Title: Oryza sativa MPK12 (Mitogen-activated protein kinase 12)

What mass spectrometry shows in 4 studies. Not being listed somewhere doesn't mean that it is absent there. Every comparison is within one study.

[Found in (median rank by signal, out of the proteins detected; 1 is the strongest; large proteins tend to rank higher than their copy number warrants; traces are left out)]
- leaf (Oryza sativa with Magnaporthe oryzae): rank 1100 of 2300 (1 study)
- leaf: rank 3000 of 6200 (3 studies, 1900 to 3400)
- shoot (Oryza sativa with Rhizoctonia solani): rank 3000 of 4300 (1 study)
- seed: rank 4200 of 6000 (1 study)

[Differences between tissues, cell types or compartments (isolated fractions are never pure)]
- seed vs leaf — Oryza sativa — 1.8× lower (n=3)